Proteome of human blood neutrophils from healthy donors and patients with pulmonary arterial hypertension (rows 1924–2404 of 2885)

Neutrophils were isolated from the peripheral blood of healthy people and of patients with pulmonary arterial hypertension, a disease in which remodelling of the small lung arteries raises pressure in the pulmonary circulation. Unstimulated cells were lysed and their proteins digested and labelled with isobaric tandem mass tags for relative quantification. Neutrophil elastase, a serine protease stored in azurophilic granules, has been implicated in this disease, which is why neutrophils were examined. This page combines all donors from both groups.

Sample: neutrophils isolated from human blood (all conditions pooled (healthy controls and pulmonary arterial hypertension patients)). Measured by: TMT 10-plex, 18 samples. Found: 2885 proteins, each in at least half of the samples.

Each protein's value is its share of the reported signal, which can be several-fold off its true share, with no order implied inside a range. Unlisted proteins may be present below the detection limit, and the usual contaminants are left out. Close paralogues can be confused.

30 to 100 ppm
AAK1, AP2-associated protein kinase 1
AAMDC, Mth938 domain-containing protein
AASDHPPT, L-aminoadipate-semialdehyde dehydrogenase-phosphopantetheinyl transferase
ABCF1, ATP-binding cassette sub-family F member 1
ABRAXAS1, BRCA1-A complex subunit Abraxas 1
ACAD8, Isobutyryl-CoA dehydrogenase, mitochondrial
ACOT2, Acyl-coenzyme A thioesterase 2, mitochondrial
ACOT9, Acyl-coenzyme A thioesterase 9, mitochondrial
ACOX3, Peroxisomal acyl-coenzyme A oxidase 3
ACP3, Prostatic acid phosphatase
ACSL3, Fatty acid CoA ligase Acsl3
ACTR8, Actin-related protein 8
ACYP2, Acylphosphatase-2
ADGRE3, Adhesion G protein-coupled receptor E3
ADRM1, Proteasomal ubiquitin receptor ADRM1
AFG3L2, Mitochondrial inner membrane m-AAA protease component AFG3L2
AGO2, Protein argonaute-2
AKAP17A, A-kinase anchor protein 17A
AKAP9, A-kinase anchor protein 9
AKR1B1, Aldo-keto reductase family 1 member B1
AKT1, RAC-alpha serine/threonine-protein kinase
ALG2, Alpha-1,3/1,6-mannosyltransferase ALG2
AMBP, Protein AMBP
ANO6, Anoctamin-6
ANTXR2, Anthrax toxin receptor 2
AOC1, Diamine oxidase [copper-containing]
AP3D1, AP-3 complex subunit delta-1
APCS, Serum amyloid P-component
API5, Apoptosis inhibitor 5
APOL2, Apolipoprotein L2
APP, Amyloid-beta precursor protein
ARB2A, Cotranscriptional regulator ARB2A
ARFIP1, Arfaptin-1
ARGLU1, Arginine and glutamate-rich protein 1
ARIH1, E3 ubiquitin-protein ligase ARIH1
ARPC5L, Actin-related protein 2/3 complex subunit 5-like protein
ARRB1, Beta-arrestin-1
ASPH, Aspartyl/asparaginyl beta-hydroxylase
ATG5, Autophagy protein 5
ATP11A, Probable phospholipid-transporting ATPase IH
ATP1B3, Sodium/potassium-transporting ATPase subunit beta-3
ATP2A2, Sarcoplasmic/endoplasmic reticulum calcium ATPase 2
ATP2C1, Calcium-transporting ATPase type 2C member 1
ATP5F1D, ATP synthase F(1) complex subunit delta, mitochondrial
ATP5PO, ATP synthase peripheral stalk subunit OSCP, mitochondrial
ATP6V1G1, V-type proton ATPase subunit G 1
BABAM1, BRISC and BRCA1-A complex member 1
BAG1, BAG family molecular chaperone regulator 1
BAG5, BAG family molecular chaperone regulator 5
BCAT2, Branched-chain-amino-acid aminotransferase, mitochondrial
BCL10, B-cell lymphoma/leukemia 10
BCS1L, Mitochondrial chaperone BCS1
BIRC2, Baculoviral IAP repeat-containing protein 2
BLOC1S1, Biogenesis of lysosome-related organelles complex 1 subunit 1
BOLA2, BolA-like protein 2
BORCS5, BLOC-1-related complex subunit 5
BORCS6, BLOC-1-related complex subunit 6
BORCS7, BLOC-1-related complex subunit 7
BRCC3, Lys-63-specific deubiquitinase BRCC36
C11orf68, UPF0696 protein C11orf68
C17orf62, Essential for reactive oxygen species protein
C1QBP, Complement component 1 Q subcomponent-binding protein, mitochondrial
CAPRIN1, Caprin-1
CASP6, Caspase-6
CC2D1A, Coiled-coil and C2 domain-containing protein 1A
CCDC22, Coiled-coil domain-containing protein 22
CCDC88A, Girdin
CCDC91, Coiled-coil domain-containing protein 91
CD300LF, CMRF35-like molecule 1
CDC40, Pre-mRNA-processing factor 17
CDC5L, Cell division cycle 5-like protein
CDC73, Parafibromin
CDV3, Protein CDV3 homolog
CEACAM21, Cell adhesion molecule CEACAM21
CEBPB, CCAAT/enhancer-binding protein beta
CEBPE, CCAAT/enhancer-binding protein epsilon
CENPH, Centromere protein H
CFB, Complement factor B
CFD, Complement factor D
CHMP2A, Charged multivesicular body protein 2a
CHMP6, Charged multivesicular body protein 6
CHUK, Inhibitor of nuclear factor kappa-B kinase subunit alpha
CIAPIN1, Anamorsin
CLEC12A, C-type lectin domain family 12 member A
CLIC4, Chloride intracellular channel protein 4
CLPTM1, Putative lipid scramblase CLPTM1
COPZ1, Coatomer subunit zeta-1
COQ9, Ubiquinone biosynthesis protein COQ9, mitochondrial
COX6B1, Cytochrome c oxidase subunit 6B1
COX6C, Cytochrome c oxidase subunit 6C
COX7C, Cytochrome c oxidase subunit 7C, mitochondrial
CPSF3, Cleavage and polyadenylation specificity factor subunit 3
CRYGD, Gamma-crystallin D
CRYL1, Lambda-crystallin homolog
CSGALNACT2, Chondroitin sulfate N-acetylgalactosaminyltransferase 2
CSNK1G1, Casein kinase I isoform gamma-1
CSNK2B, Casein kinase 2, beta polypeptide, isoform CRA_d
CTSB, Cathepsin B
CUX1, Homeobox protein cut-like 1
CWF19L1, CWF19-like protein 1
CYB5B, Cytochrome b5 type B
CYBC1, Cytochrome b-245 chaperone 1
CYTH4, Cytohesin-4
DAD1, Dolichyl-diphosphooligosaccharide--protein glycosyltransferase subunit DAD1
DAGLB, Diacylglycerol lipase-beta
DCAF11, DDB1- and CUL4-associated factor 11
DCK, Deoxycytidine kinase
DDX19B, ATP-dependent RNA helicase DDX19B
DEGS1, Sphingolipid delta(4)-desaturase DES1
DENND10, DENN domain-containing protein 10
DIS3L2, DIS3-like exonuclease 2
DLAT, Dihydrolipoyllysine-residue acetyltransferase component of pyruvate dehydrogenase complex, mitochondrial
DLG1, Disks large homolog 1
DMAP1, DNA methyltransferase 1-associated protein 1
DNAJB6, DnaJ homolog subfamily B member 6
DNAJC7, DnaJ homolog subfamily C member 7
DRG1, Developmentally-regulated GTP-binding protein 1
DUSP3, Dual specificity protein phosphatase 3
DYNLL2, Dynein light chain 2, cytoplasmic
ECHDC1, Ethylmalonyl-CoA decarboxylase
EDF1, Endothelial differentiation-related factor 1
EEF1E1, Eukaryotic translation elongation factor 1 epsilon-1
EHBP1L1, EH domain-binding protein 1-like protein 1
EIF2AK2, Interferon-induced, double-stranded RNA-activated protein kinase
EIF2B1, Translation initiation factor eIF2B subunit alpha
EIF3F, Eukaryotic translation initiation factor 3 subunit F
EIF3M, Eukaryotic translation initiation factor 3 subunit M
EIF4E2, Eukaryotic translation initiation factor 4E type 2
EIF4E3, Eukaryotic translation initiation factor 4E type 3
EIF6, Eukaryotic translation initiation factor 6
EMC2, ER membrane protein complex subunit 2
ENTPD1, Ectonucleoside triphosphate diphosphohydrolase 1
EPB41, Protein 4.1
ERGIC1, Endoplasmic reticulum-Golgi intermediate compartment protein 1
EXOC4, Exocyst complex component 4
EXOC7, Exocyst complex component 7
EXOSC7, Exosome complex component RRP42
F13A1, Coagulation factor XIII A chain
FAM91A1, Protein FAM91A1
FBP2, Fructose-1,6-bisphosphatase isozyme 2
FCGR2A, Low affinity immunoglobulin gamma Fc region receptor II-a
FCHO1, FCH domain only protein 1
FDXR, NADPH:adrenodoxin oxidoreductase, mitochondrial
FGGY, FGGY carbohydrate kinase domain-containing protein
FNDC3A, Fibronectin type-III domain-containing protein 3A
FNIP1, Folliculin-interacting protein 1
FOLR3, Folate receptor gamma
FPGT, Fucose-1-phosphate guanylyltransferase
FRG1, Protein FRG1
FXN, Frataxin, mitochondrial
G3BP1, Ras GTPase-activating protein-binding protein 1
GABARAPL2, Gamma-aminobutyric acid receptor-associated protein-like 2
GALK1, Galactokinase
GEMIN5, Gem-associated protein 5
GFOD2, Glucose-fructose oxidoreductase domain-containing protein 2
GGA1, ADP-ribosylation factor-binding protein GGA1
GGACT, Gamma-glutamylaminecyclotransferase
GGT1, Glutathione hydrolase 1 proenzyme
GHITM, Growth hormone-inducible transmembrane protein
GIT2, ARF GTPase-activating protein GIT2
GK, Glycerol kinase
GLB1, Beta-galactosidase
GM2A, Ganglioside GM2 activator
GMFB, Glia maturation factor beta
GMPR2, GMP reductase
GMPS, GMP synthase [glutamine-hydrolyzing]
GNPAT, Dihydroxyacetone phosphate acyltransferase
GOLGA5, Golgin subfamily A member 5
GPR84, G-protein coupled receptor 84
GRPEL1, GrpE protein homolog 1, mitochondrial
GSK3A, Glycogen synthase kinase-3 alpha
GSTM3, Glutathione S-transferase Mu 3
GUK1, Guanylate kinase
H3BN98, 40S ribosomal protein S15a
H7BZT4, Uncharacterized protein
HAL, Histidine ammonia-lyase
HDAC1, Histone deacetylase 1
HDGFL3, Hepatoma-derived growth factor-related protein 3
HDHD5, Haloacid dehalogenase-like hydrolase domain-containing 5
HK2, Hexokinase-2
HNMT, Histamine N-methyltransferase
HNRNPAB, Heterogeneous nuclear ribonucleoprotein A/B
HNRNPCL1, Heterogeneous nuclear ribonucleoprotein C-like 1
HPCAL1, Hippocalcin-like protein 1
HSPA6, Heat shock 70 kDa protein 6
HUWE1, E3 ubiquitin-protein ligase HUWE1
IFIT2, Interferon-induced protein with tetratricopeptide repeats 2
IGKV3-20, Immunoglobulin kappa variable 3-20
IKBKG, NF-kappa-B essential modulator
IL18, Interleukin-18
ILVBL, 2-hydroxyacyl-CoA lyase 2
INPP5A, Inositol polyphosphate-5-phosphatase A
INTS13, Integrator complex subunit 13
INTS14, Integrator complex subunit 14
IRGQ, Immunity-related GTPase family Q protein
ISG20, Interferon-stimulated gene 20 kDa protein
ITIH2, Inter-alpha-trypsin inhibitor heavy chain H2
ITIH4, 35 kDa inter-alpha-trypsin inhibitor heavy chain H4
JAK1, Tyrosine-protein kinase JAK1
JAML, Junctional adhesion molecule-like
KCTD10, BTB/POZ domain-containing adapter for CUL3-mediated RhoA degradation protein 3
KHSRP, Far upstream element-binding protein 2
KIF13A, Kinesin-like protein KIF13A
KIF2A, Kinesin-like protein KIF2A
LAIR1, Leukocyte-associated immunoglobulin-like receptor 1
LARS1, Leucine--tRNA ligase, cytoplasmic
LCLAT1, Lysocardiolipin acyltransferase 1
LGALS9, Galectin-9
LGALSL, Galectin-related protein
LHPP, Phospholysine phosphohistidine inorganic pyrophosphate phosphatase
LILRA5, Leukocyte immunoglobulin-like receptor subfamily A member 5
LILRA6, Leukocyte immunoglobulin-like receptor subfamily A member 6
LIMD2, LIM domain-containing protein 2
LPCAT1, Lysophosphatidylcholine acyltransferase 1
LRPPRC, Leucine-rich PPR motif-containing protein, mitochondrial
LRRC25, Leucine-rich repeat-containing protein 25
LRRC57, Leucine-rich repeat-containing protein 57
LRRFIP2, Leucine-rich repeat flightless-interacting protein 2
LSS, Lanosterol synthase
LXN, Latexin
LZIC, Protein LZIC
M6PR, Cation-dependent mannose-6-phosphate receptor
MAFG, Transcription factor MafG
MAN2A1, Alpha-mannosidase 2
MAN2C1, Alpha-mannosidase 2C1
MAP1S, Microtubule-associated protein 1S
MAP3K2, Mitogen-activated protein kinase kinase kinase 2
MAP4, Microtubule-associated protein
MAPK9, Mitogen-activated protein kinase 9
MARS1, Methionine--tRNA ligase, cytoplasmic
MAX, Protein max
MCM5, DNA replication licensing factor MCM5
MCMBP, Mini-chromosome maintenance complex-binding protein
MCTP2, Multiple C2 and transmembrane domain-containing protein 2
MCU, Calcium uniporter protein, mitochondrial
METAP1, Methionine aminopeptidase 1
METTL3, N(6)-adenosine-methyltransferase catalytic subunit METTL3
METTL7A, Methyltransferase-like protein 7A
MGST3, Microsomal glutathione S-transferase 3
MIX23, Protein MIX23
MMP25, Matrix metalloproteinase-25
MOB1B, MOB kinase activator 1B
MON1B, Vacuolar fusion protein MON1 homolog B
MPI, Mannose-6-phosphate isomerase
MTHFR, Methylenetetrahydrofolate reductase (NADPH)
MTMR6, Phosphatidylinositol-3,5-bisphosphate 3-phosphatase MTMR6
MTMR9, Myotubularin-related protein 9
MVB12B, Multivesicular body subunit 12B
MYG1, MYG1 exonuclease
N4BP1, NEDD4-binding protein 1
NAGA, Alpha-N-acetylgalactosaminidase
NAGLU, Alpha-N-acetylglucosaminidase
NBAS, NBAS subunit of NRZ tethering complex
NDUFS4, NADH dehydrogenase [ubiquinone] iron-sulfur protein 4, mitochondrial
NDUFV3, NADH dehydrogenase [ubiquinone] flavoprotein 3, mitochondrial
NECAP2, Adaptin ear-binding coat-associated protein 2
NEDD9, Enhancer of filamentation 1
NHLRC3, NHL repeat-containing protein 3
NHP2, H/ACA ribonucleoprotein complex subunit 2
NIPBL, Nipped-B-like protein
NME1, Nucleoside diphosphate kinase A
NRAS, GTPase NRas
NSDHL, Sterol-4-alpha-carboxylate 3-dehydrogenase, decarboxylating
NSMCE1, Non-structural maintenance of chromosomes element 1 homolog
NT5DC1, 5'-nucleotidase domain-containing protein 1
NT5DC3, 5'-nucleotidase domain-containing protein 3
NTAN1, Protein N-terminal asparagine amidohydrolase
NUB1, NEDD8 ultimate buster 1
NUDT18, 8-oxo-dGDP phosphatase NUDT18
NUDT19, Acyl-coenzyme A diphosphatase NUDT19
NUDT2, Bis(5'-nucleosyl)-tetraphosphatase [asymmetrical]
NUP107, Nuclear pore complex protein Nup107
NUP58, Nucleoporin p58/p45
OGA, Protein O-GlcNAcase
ORM2, Alpha-1-acid glycoprotein 2
OSCAR, Osteoclast-associated immunoglobulin-like receptor
P2RY13, P2Y purinoceptor 13
PAF1, RNA polymerase II-associated factor 1 homolog
PAFAH1B3, Platelet-activating factor acetylhydrolase IB subunit alpha1
PANK4, 4'-phosphopantetheine phosphatase
PAXX, Protein PAXX
PCTP, Phosphatidylcholine transfer protein
PCYT2, Ethanolamine-phosphate cytidylyltransferase
PDHX, Pyruvate dehydrogenase protein X component, mitochondrial
PDPR, Pyruvate dehydrogenase phosphatase regulatory subunit, mitochondrial
PECR, Peroxisomal trans-2-enoyl-CoA reductase
PFDN6, Prefoldin subunit 6
PGRMC2, Membrane-associated progesterone receptor component 2
PHACTR2, Phosphatase and actin regulator 2
PHF3, PHD finger protein 3
PHIP, PH-interacting protein
PHKG2, Phosphorylase b kinase gamma catalytic chain, liver/testis isoform
PIGK, GPI-anchor transamidase
PIK3AP1, Phosphoinositide 3-kinase adapter protein 1
PIK3CG, Phosphatidylinositol 4,5-bisphosphate 3-kinase catalytic subunit gamma isoform
PIK3R4, Phosphoinositide 3-kinase regulatory subunit 4
PILRA, Paired immunoglobulin-like type 2 receptor alpha
PIN1, Peptidyl-prolyl cis-trans isomerase NIMA-interacting 1
PIN4, Peptidyl-prolyl cis-trans isomerase NIMA-interacting 4
PLBD2, Putative phospholipase B-like 2
PLEKHA2, Pleckstrin homology domain-containing family A member 2
PLS1, Plastin-1
PLSCR1, Phospholipid scramblase 1
PML, Protein PML
PMVK, Phosphomevalonate kinase
POLB, DNA polymerase beta
POLR2C, DNA-directed RNA polymerase II subunit RPB3
POLR2H, DNA-directed RNA polymerases I, II, and III subunit RPABC3
POTEE, POTE ankyrin domain family member E
PPIE, Peptidyl-prolyl cis-trans isomerase E
PPIL3, Peptidyl-prolyl cis-trans isomerase
PPP2R5D, Serine/threonine-protein phosphatase 2A 56 kDa regulatory subunit delta isoform
PPP4C, Serine/threonine-protein phosphatase 4 catalytic subunit
PPP4R3A, Serine/threonine-protein phosphatase 4 regulatory subunit 3A
PPP6R1, Serine/threonine-protein phosphatase 6 regulatory subunit 1
PRPS1, Ribose-phosphate pyrophosphokinase 1
PRPSAP2, Phosphoribosyl pyrophosphate synthase-associated protein 2
PSMD5, 26S proteasome non-ATPase regulatory subunit 5
PSPC1, Paraspeckle component 1
PTER, N-acetyltaurine hydrolase
PTGES, Prostaglandin E synthase
PTGR1, Prostaglandin reductase 1
PTP4A2, Protein tyrosine phosphatase type IVA 2
QKI, KH domain-containing RNA-binding protein QKI
RAB33B, Ras-related protein Rab-33B
RAB4A, Ras-related protein Rab-4A
RAB5A, Ras-related protein Rab-5A
RABEP1, Rab GTPase-binding effector protein 1
RAF1, RAF proto-oncogene serine/threonine-protein kinase
RALGPS2, Ras-specific guanine nucleotide-releasing factor RalGPS2
RAP1GDS1, Rap1 GTPase-GDP dissociation stimulator 1
RAP2B, Ras-related protein Rap-2b
RBM10, RNA-binding protein 10
RELCH, RAB11-binding protein RELCH
RFLNB, Refilin-B
RIPK1, Receptor-interacting serine/threonine-protein kinase 1
RIPOR2, Rho family-interacting cell polarization regulator 2
RMDN1, Regulator of microtubule dynamics protein 1
RNF40, E3 ubiquitin-protein ligase BRE1B
RNMT, mRNA cap guanine-N(7) methyltransferase
RPA2, Replication protein A 32 kDa subunit
RPL10, Large ribosomal subunit protein uL16
RPL15, Large ribosomal subunit protein eL15
RPL27, 60S ribosomal protein L27
RPL29, Large ribosomal subunit protein eL29
RPL34, Large ribosomal subunit protein eL34
RPL7A, Large ribosomal subunit protein eL8
RPS16, Small ribosomal subunit protein uS9
RPS25, Small ribosomal subunit protein eS25
RPS5, 40S ribosomal protein S5
RPS9, Small ribosomal subunit protein uS4
RRP9, U3 small nucleolar RNA-interacting protein 2
RTF1, RNA polymerase-associated protein RTF1 homolog
RTFDC1, Protein RTF2 homolog
SAMM50, Sorting and assembly machinery component 50 homolog
SCAMP1, Secretory carrier-associated membrane protein 1
SCARB2, Lysosome membrane protein 2
SCRN3, Secernin-3
SEC24B, Protein transport protein Sec24B
SEC61B, Protein transport protein Sec61 subunit beta
SEPSECS, O-phosphoseryl-tRNA(Sec) selenium transferase
SEPTIN11, Septin-11
SERBP1, SERPINE1 mRNA-binding protein 1
SETD3, Actin-histidine N-methyltransferase
SF1, Splicing factor 1
SF3A2, Splicing factor 3A subunit 2
SF3A3, Splicing factor 3A subunit 3
SH2D3C, SH2 domain-containing protein 3C
SIGLEC9, Sialic acid-binding Ig-like lectin 9
SIGMAR1, Sigma non-opioid intracellular receptor 1
SIRPB2, Signal-regulatory protein beta-2
SKIC3, Superkiller complex protein 3
SLC12A6, Solute carrier family 12 member 6
SLC25A11, Mitochondrial 2-oxoglutarate/malate carrier protein
SLC25A3, Solute carrier family 25 member 3
SLC25A5, ADP/ATP translocase 2
SLC27A2, Long-chain fatty acid transport protein 2
SLC3A2, Amino acid transporter heavy chain SLC3A2
SMAP1, Stromal membrane-associated protein 1
SMAP2, Stromal membrane-associated protein 2
SMARCA2, SWI/SNF-related matrix-associated actin-dependent regulator of chromatin subfamily A member 2
SMARCD2, SWI/SNF-related matrix-associated actin-dependent regulator of chromatin subfamily D member 2
SMARCE1, SWI/SNF-related matrix-associated actin-dependent regulator of chromatin subfamily E member 1
SMC2, Structural maintenance of chromosomes protein 2
SNRPA, U1 small nuclear ribonucleoprotein A
SNRPD1, Small nuclear ribonucleoprotein Sm D1
SNRPD3, Small nuclear ribonucleoprotein Sm D3
SNRPE, Small nuclear ribonucleoprotein E
SNX1, Sorting nexin-1
SNX12, Sorting nexin-12
SNX15, Sorting nexin-15
SP3, Transcription factor Sp3
SPAG9, C-Jun-amino-terminal kinase-interacting protein 4
SPG21, Maspardin
SRA1, Steroid receptor RNA activator 1
SRSF11, Serine/arginine-rich splicing factor 11
SRSF4, Serine/arginine-rich splicing factor 4
SSH3, Protein phosphatase Slingshot homolog 3
SSR1, Translocon-associated protein subunit alpha
STAM2, Signal transducing adapter molecule 2
STOML2, Stomatin-like protein 2, mitochondrial
STXBP3, Syntaxin-binding protein 3
SULT1A3, Sulfotransferase 1A3/1A4
SUMF2, Sulfatase-modifying factor 2
SVIP, Small VCP/p97-interacting protein
SYNGR2, Synaptogyrin-2
TAP1, Antigen peptide transporter 1
TBC1D1, TBC1 domain family member 1
TBC1D10B, TBC1 domain family member 10B
TBC1D5, TBC1 domain family member 5
TBCC, Tubulin-specific chaperone C
TBCK, TBC domain-containing protein kinase-like protein
TBL1X, F-box-like/WD repeat-containing protein TBL1X
TECPR2, Tectonin beta-propeller repeat-containing protein 2
TESC, Calcineurin B homologous protein 3
TGFBRAP1, Transforming growth factor-beta receptor-associated protein 1
THOC5, THO complex subunit 5
TMED4, Transmembrane emp24 domain-containing protein 4
TMED7, Transmembrane emp24 domain-containing protein 7
TMEM102, Transmembrane protein 102
TMEM179B, Transmembrane protein 179B
TMEM63A, Mechanosensitive cation channel TMEM63A
TMX4, Thioredoxin-related transmembrane protein 4
TNFSF10, Tumor necrosis factor ligand superfamily member 10
TNIP1, TNFAIP3-interacting protein 1
TOM1, Target of Myb1 membrane trafficking protein
TOMM70, Mitochondrial import receptor subunit TOM70
TOR1B, Torsin-1B
TP53RK, EKC/KEOPS complex subunit TP53RK
TPK1, Thiamine pyrophosphokinase 1
TPM4, Tropomyosin alpha-4 chain
TPMT, Thiopurine S-methyltransferase
TPP1, Tripeptidyl-peptidase 1
TRAPPC10, Trafficking protein particle complex subunit 10
TRAPPC13, Protein TRAPPC13
TRAPPC2L, Trafficking protein particle complex subunit 2-like protein
TRAPPC5, Trafficking protein particle complex subunit 5
TRAPPC6B, Trafficking protein particle complex subunit 6B
TRIM4, E3 ubiquitin-protein ligase TRIM4
TRIM56, E3 ubiquitin-protein ligase TRIM56
TRIP12, E3 ubiquitin-protein ligase TRIP12
TSPAN14, Tetraspanin-14
TSPO, Translocator protein
TTC38, Tetratricopeptide repeat protein 38
TXNDC5, Thioredoxin domain-containing protein 5
TXNRD2, Thioredoxin reductase 2, mitochondrial
U2AF1, Splicing factor U2AF 35 kDa subunit
UAP1, UDP-N-acetylhexosamine pyrophosphorylase
UBA3, NEDD8-activating enzyme E1 catalytic subunit
UBE2J1, Ubiquitin-conjugating enzyme E2 J1
UBE2V1, Ubiquitin conjugating enzyme E2 V1
UBE4A, Ubiquitin conjugation factor E4 A
UBL3, Ubiquitin-like protein 3
UBQLN2, Ubiquilin-2
UBXN4, UBX domain-containing protein 4
UCHL5, Ubiquitin carboxyl-terminal hydrolase isozyme L5
UPF2, Regulator of nonsense transcripts 2
UPP1, Uridine phosphorylase 1
UQCRQ, Cytochrome b-c1 complex subunit 8
UROD, Uroporphyrinogen decarboxylase
USP3, Ubiquitin carboxyl-terminal hydrolase 3
USP39, Ubiquitin carboxyl-terminal hydrolase 39
USP4, Ubiquitin carboxyl-terminal hydrolase 4
VPS16, Vacuolar protein sorting-associated protein 16 homolog
VPS37A, Vacuolar protein sorting-associated protein 37A
VPS37B, Vacuolar protein sorting-associated protein 37B
VPS39, Vam6/Vps39-like protein
VTA1, Vacuolar protein sorting-associated protein VTA1 homolog
VTN, Vitronectin
WASHC5, WASH complex subunit 5
WDR11, WD repeat-containing protein 11
WDR37, WD repeat-containing protein 37
WDR47, WD repeat-containing protein 47
WDR77, Methylosome protein WDR77
WTAP, Pre-mRNA-splicing regulator WTAP
WWP2, NEDD4-like E3 ubiquitin-protein ligase WWP2
XPOT, Exportin-T
YAF2, YY1-associated factor 2
YEATS4, YEATS domain-containing protein 4
ZFYVE27, Protrudin
ZNF207, BUB3-interacting and GLEBS motif-containing protein ZNF207